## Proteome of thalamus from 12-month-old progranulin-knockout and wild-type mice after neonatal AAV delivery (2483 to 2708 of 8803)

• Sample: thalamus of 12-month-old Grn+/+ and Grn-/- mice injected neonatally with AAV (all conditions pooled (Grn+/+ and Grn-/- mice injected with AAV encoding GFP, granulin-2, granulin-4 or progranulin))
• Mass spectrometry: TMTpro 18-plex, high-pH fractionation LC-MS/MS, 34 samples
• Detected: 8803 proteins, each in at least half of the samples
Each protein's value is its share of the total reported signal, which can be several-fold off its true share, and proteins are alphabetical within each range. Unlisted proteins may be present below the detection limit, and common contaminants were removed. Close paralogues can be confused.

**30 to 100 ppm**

| gene | protein |
| --- | --- |
| Abca5 | Cholesterol transporter ABCA5 |
| Abcf3 | ATP-binding cassette sub-family F member 3 |
| Abtb3 | Ankyrin repeat- and BTB/POZ domain-containing protein 3 |
| Acbd6 | Acyl-CoA-binding domain-containing protein 6 |
| Acsl4 | Long-chain-fatty-acid--CoA ligase 4 |
| Aimp2 | Aminoacyl tRNA synthase complex-interacting multifunctional protein 2 |
| Akt3 | RAC-gamma serine/threonine-protein kinase |
| Alyref | THO complex subunit 4 |
| Ap1s1 | AP-1 complex subunit sigma-1A |
| Apbb1 | Amyloid beta precursor protein binding family B member 1 |
| Arhgef10 | DH domain-containing protein |
| Arl6ip5 | PRA1 family protein 3 |
| Atl2 | Atlastin-2 |
| Atp2c1 | Calcium-transporting ATPase |
| Bcap29 | B-cell receptor-associated protein 29 |
| Bcar1 | Breast cancer anti-estrogen resistance protein 1 |
| Bckdha | 2-oxoisovalerate dehydrogenase subunit alpha |
| Bcl2l13 | Bcl-2-like protein 13 |
| Begain | Brain-enriched guanylate kinase-associated protein |
| Bmpr2 | Bone morphogenetic protein receptor type-2 |
| Bpnt2 | Golgi-resident adenosine 3',5'-bisphosphate 3'-phosphatase |
| Brinp1 | BMP/retinoic acid-inducible neural-specific protein 1 |
| Brk1 | Protein BRICK1 |
| C1qb | C1q domain-containing protein |
| Cacnb4 | Voltage-dependent L-type calcium channel subunit beta-4 |
| Carmil2 | Capping protein, Arp2/3 and myosin-I linker protein 2 |
| Cbx5 | Chromobox protein homolog 5 |
| Ccar1 | Cell division cycle and apoptosis regulator protein 1 |
| Cd82 | CD82 antigen |
| Chid1 | Chitinase domain-containing protein 1 |
| Chm | Rab proteins geranylgeranyltransferase component A |
| Chmp5 | Charged multivesicular body protein 5 |
| Chmp7 | Charged multivesicular body protein 7 |
| Clec2l | C-type lectin domain family 2 member L |
| Clpp | ATP-dependent Clp protease proteolytic subunit |
| Cmbl | Carboxymethylenebutenolidase homolog |
| Cpd | Carboxypeptidase D |
| Cpne7 | Copine-7 |
| Cpox | Oxygen-dependent coproporphyrinogen-III oxidase, mitochondrial |
| Cpt1c | Palmitoyl thioesterase CPT1C |
| Crip2 | Cysteine-rich protein 2 |
| Crot | Peroxisomal carnitine O-octanoyltransferase |
| Csnk1g3 | Casein kinase I isoform gamma-3 |
| Ctps1 | CTP synthase 1 |
| Cyp51a1 | Lanosterol 14-alpha demethylase |
| Ddc | Aromatic-L-amino-acid decarboxylase |
| Ddhd2 | Triacylglycerol hydrolase DDHD2 |
| Dgkh | Diacylglycerol kinase eta |
| Dkc1 | PUA domain-containing protein |
| Dnajb11 | DnaJ homolog subfamily B member 11 |
| Dnajc8 | DnaJ homolog subfamily C member 8 |
| Dpp9 | Dipeptidyl peptidase 9 |
| Dusp3 | Dual specificity protein phosphatase 3 |
| Edc4 | Enhancer of mRNA-decapping protein 4 |
| Eif4e | Eukaryotic translation initiation factor 4E |
| Eps8 | SH3 domain-containing protein |
| Evl | Ena/VASP-like protein |
| Fam169a | Soluble lamin-associated protein of 75 kDa |
| Fbxl16 | F-box/LRR-repeat protein 16 |
| Fdxr | NADPH:adrenodoxin oxidoreductase, mitochondrial |
| Fgb | Fibrinogen beta chain |
| Fsd1l | FSD1-like protein |
| Fto | Alpha-ketoglutarate-dependent dioxygenase FTO |
| Gabrg2 | Uncharacterized protein |
| Garnl3 | GTPase-activating Rap/Ran-GAP domain-like protein 3 |
| Gde1 | Glycerophosphodiester phosphodiesterase 1 |
| Gdpd1 | Lysophospholipase D GDPD1 |
| Gm10358 | Glyceraldehyde-3-phosphate dehydrogenase |
| Gnpda2 | Glucosamine-6-phosphate deaminase 2 |
| Golga4 | Golgin subfamily A member 4 |
| Gpt | Alanine aminotransferase 1 |
| Grm8 | Glutamate receptor, metabotropic 8 |
| Gstt3 | Glutathione S-transferase theta-3 |
| Gucy1a1 | Guanylate cyclase soluble subunit alpha-1 |
| H2bu2 | H2B.U histone 2 |
| Hcn1 | Potassium/sodium hyperpolarization-activated cyclic nucleotide-gated channel 1 |
| Hdac5 | Histone deacetylase |
| Hdac6 | Protein deacetylase HDAC6 |
| Hectd3 | E3 ubiquitin-protein ligase HECTD3 |
| Hnrnpf | Heterogeneous nuclear ribonucleoprotein F |
| Idi1 | Isopentenyl-diphosphate Delta-isomerase 1 |
| Igbp1 | Immunoglobulin-binding protein 1 |
| Il1rap | Interleukin-1 receptor accessory protein |
| Iqcb1 | IQ calmodulin-binding motif-containing protein 1 |
| Itsn2 | Intersectin-2 |
| Jakmip1 | Janus kinase and microtubule-interacting protein 1 |
| Kcna6 | Potassium voltage-gated channel subfamily A member 6 |
| Kcnab1 | Voltage-gated potassium channel subunit beta-1 |
| Lgmn | Legumain |
| Limk1 | Uncharacterized protein |
| Lingo1 | Leucine-rich repeat and immunoglobulin-like domain-containing nogo receptor-interacting protein 1 |
| Lman1 | Protein ERGIC-53 |
| Lmtk3 | Serine/threonine-protein kinase LMTK3 |
| Lpgat1 | Acyl-CoA:lysophosphatidylglycerol acyltransferase 1 |
| Luc7l3 | Luc7-like protein 3 |
| Macrod2 | ADP-ribose glycohydrolase MACROD2 |
| Map2k6 | Protein kinase domain-containing protein |
| Mettl26 | Methyltransferase-like 26 |
| Mms19 | MMS19 nucleotide excision repair protein homolog |
| Mocs3 | Adenylyltransferase and sulfurtransferase MOCS3 |
| Mrps22 | Small ribosomal subunit protein mS22 |
| Mrps27 | Small ribosomal subunit protein mS27 |
| Mrps9 | Small ribosomal subunit protein uS9m |
| Msra | Mitochondrial peptide methionine sulfoxide reductase |
| Mtfr1l | Mitochondrial fission regulator 1-like |
| Mtmr7 | Phosphatidylinositol-3-phosphate phosphatase MTMR7 |
| Myl6b | Myosin light chain 6B |
| Naca | Nascent polypeptide-associated complex subunit alpha, muscle-specific form |
| Naga | Alpha-N-acetylgalactosaminidase |
| Nbas | Neuroblastoma-amplified sequence |
| ND1 | NADH-ubiquinone oxidoreductase chain 1 |
| ND4 | NADH-ubiquinone oxidoreductase chain 4 |
| Nectin1 | Nectin-1 |
| Ngef | Ephexin-1 |
| Nhlrc2 | NHL repeat-containing protein 2 |
| Nlgn3 | Neuroligin-3 |
| Nolc1 | Nucleolar and coiled-body phosphoprotein 1 |
| Nop58 | Nucleolar protein 58 |
| Nptxr | Uncharacterized protein |
| Nt5c2 | Cytosolic purine 5'-nucleotidase |
| Ntm | Neurotrimin |
| Nucks1 | Nuclear ubiquitous casein and cyclin-dependent kinase substrate 1 |
| Nudt21 | Cleavage and polyadenylation specificity factor subunit 5 |
| Nudt9 | ADP-ribose pyrophosphatase, mitochondrial |
| Nup98 | Nuclear pore complex protein Nup98-Nup96 |
| Nutf2 | Nuclear transport factor 2 |
| Osbpl2 | Oxysterol-binding protein |
| Paip1 | Polyadenylate-binding protein-interacting protein 1 |
| Pcdh17 | Protocadherin 17 |
| Pdcd6 | Programmed cell death protein 6 |
| Pde10a | cAMP and cAMP-inhibited cGMP 3',5'-cyclic phosphodiesterase 10A |
| Pde4d | Phosphodiesterase |
| Pfdn1 | Prefoldin 1 |
| Phka1 | Phosphorylase b kinase regulatory subunit |
| Pi4k2a | Phosphatidylinositol 4-kinase type 2-alpha |
| Pithd1 | PITH domain-containing protein 1 |
| Plcb3 | 1-phosphatidylinositol 4,5-bisphosphate phosphodiesterase beta-3 |
| Pmpcb | Mitochondrial-processing peptidase subunit beta |
| Pnpla8 | Calcium-independent phospholipase A2-gamma |
| Pomgnt2 | Protein O-linked-mannose beta-1,4-N-acetylglucosaminyltransferase 2 |
| Ppfia4 | Liprin-alpha 4 |
| Ppp2ca | Serine/threonine-protein phosphatase 2A catalytic subunit alpha isoform |
| Preb | Guanine nucleotide-exchange factor SEC12 |
| Psmb3 | Proteasome subunit beta type-3 |
| Psmd9 | 26S proteasome non-ATPase regulatory subunit 9 |
| Ptgr3 | Prostaglandin reductase-3 |
| Ptpn3 | Tyrosine-protein phosphatase non-receptor type 3 |
| Pycr2 | Pyrroline-5-carboxylate reductase 2 |
| Q8C3W1 | Uncharacterized protein C1orf198 homolog |
| Q91V76 | Ester hydrolase C11orf54 homolog |
| Ralbp1 | RalA-binding protein 1 |
| Ranbp6 | Ran-binding protein 6 |
| Rbbp4 | Histone-binding protein RBBP4 |
| Rbm3 | RNA-binding protein 3 |
| Rbm39 | Uncharacterized protein |
| Rcn1 | Reticulocalbin-1 |
| Reps2 | RalBP1-associated Eps domain-containing protein 2 |
| Ric8a | Chaperone Ric-8A |
| Rock1 | Rho-associated protein kinase 1 |
| Rp2 | Protein XRP2 |
| Rpl11 | Rpl11 protein |
| Rps20 | Small ribosomal subunit protein uS10 |
| Rps21 | Small ribosomal subunit protein eS21 |
| Rps6ka2 | Ribosomal protein S6 kinase alpha-2 |
| Rps6ka5 | Ribosomal protein S6 kinase alpha-5 |
| Rufy1 | RUN and FYVE domain-containing protein 1 |
| Scaper | S phase cyclin A-associated protein in the ER |
| Scn1b | Sodium channel regulatory subunit beta-1 |
| Scyl2 | SCY1-like protein 2 |
| Sema7a | Semaphorin-7A |
| Serpinb9 | Leukocyte elastase inhibitor |
| Serpine2 | Glia-derived nexin |
| Sestd1 | SEC14 domain and spectrin repeat-containing protein 1 |
| Set | Protein SET |
| Sgtb | Small glutamine-rich tetratricopeptide repeat-containing protein beta |
| Sh3bgrl | Adapter Sh3bgrl |
| Shisa6 | Protein shisa-6 |
| Slc25a51 | Mitochondrial nicotinamide adenine dinucleotide transporter SLC25A51 |
| Slc44a2 | Choline transporter-like protein 2 |
| Slc4a3 | Anion exchange protein 3 |
| Slc7a14 | Solute carrier family 7 member 14 |
| Slc7a8 | Large neutral amino acids transporter small subunit 2 |
| Slc8a3 | Uncharacterized protein |
| Smarca2 | SWI/SNF-related matrix-associated actin-dependent regulator of chromatin subfamily A member 2 |
| Smchd1 | Structural maintenance of chromosomes flexible hinge domain-containing protein 1 |
| Smpd3 | Sphingomyelin phosphodiesterase 3 |
| Snap29 | Synaptosomal-associated protein 29 |
| Spire1 | Protein spire homolog 1 |
| Sqor | Sulfide:quinone oxidoreductase, mitochondrial |
| Src | Proto-oncogene tyrosine-protein kinase Src |
| Strip1 | Striatin-interacting protein 1 |
| Supt5h | Transcription elongation factor SPT5 |
| Synj2bp | Synaptojanin-2-binding protein |
| Taco1 | Translational activator of cytochrome c oxidase 1 |
| Them6 | Protein THEM6 |
| Thumpd1 | THUMP domain-containing protein 1 |
| Tmcc2 | Transmembrane and coiled-coil domains protein 2 |
| Tmed4 | Transmembrane emp24 domain-containing protein 4 |
| Tmem132a | Transmembrane protein 132A |
| Tmpo | Lamina-associated polypeptide 2, isoforms alpha/zeta |
| Tmsb15l | Thymosin beta 15b-like |
| Tmx1 | Thioredoxin-related transmembrane protein 1 |
| Tnpo3 | Transportin-3 |
| Top1 | DNA topoisomerase 1 |
| Tra2b | Transformer-2 protein homolog beta |
| Trappc4 | Trafficking protein particle complex subunit 4 |
| Trip12 | E3 ubiquitin-protein ligase TRIP12 |
| Tubb6 | Tubulin beta-6 chain |
| Ubash3b | Ubiquitin-associated and SH3 domain-containing protein B |
| Ube2q1 | Ubiquitin-conjugating enzyme E2 Q1 |
| Ubfd1 | Ubiquitin domain-containing protein UBFD1 |
| Ubqln2 | Ubiquilin-2 |
| Ubxn1 | UBX domain-containing protein 1 |
| Uchl5 | Ubiquitin carboxyl-terminal hydrolase isozyme L5 |
| Ufd1 | Uncharacterized protein |
| Uqcc1 | Ubiquinol-cytochrome c reductase complex assembly factor 1 |
| Usp11 | Ubiquitin carboxyl-terminal hydrolase 11 |
| Usp19 | Ubiquitin carboxyl-terminal hydrolase 19 |
| Vps25 | Vacuolar protein-sorting-associated protein 25 |
| Vps28 | Vacuolar protein sorting-associated protein 28 homolog |
| Vps4a | Vacuolar protein sorting-associated protein 4A |
| Vta1 | Vacuolar protein sorting-associated protein VTA1 homolog |
| Wasf3 | WH2 domain-containing protein |
| Wdr26 | WD repeat-containing protein 26 |
| Wipf2 | WAS/WASL-interacting protein family member 2 |
| Zyg11b | Protein zyg-11 homolog B |